Title: Carnitine Palmitoyl Transferase (cpt-6), Caenorhabditis elegans

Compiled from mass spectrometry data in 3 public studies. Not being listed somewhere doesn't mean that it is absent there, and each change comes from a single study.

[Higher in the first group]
- whole Caenorhabditis elegans worms | ufd-3 mutant vs wild type | 4.3× (n=3)

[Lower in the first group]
- whole L1 larvae of Caenorhabditis elegans (wild type N2) | UV-B (60 mJ/cm2, 6 h) vs mock treatment | 8.1× (n=5)
- whole L1 larvae of Caenorhabditis elegans lin-52(n771) mutants | UV-B (60 mJ/cm2, 6 h) vs mock treatment | 8× (n=5)
- 1-day-old adult Caenorhabditis elegans wild-type worms | cisplatin (300 ug/ml, 6 h) vs untreated | 1.9× (n=4)